Proteasome subunit beta (pcb-3), Neurospora crassa

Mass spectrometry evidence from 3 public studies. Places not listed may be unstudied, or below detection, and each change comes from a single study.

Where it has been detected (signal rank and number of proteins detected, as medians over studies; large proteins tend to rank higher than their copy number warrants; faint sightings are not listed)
• cultured cells  #990 of 3200 (2 studies, 970 to 1000)
• conidia  #1400 of 3600 (1 study)
• mycelium  #1400 of 3600 (1 study)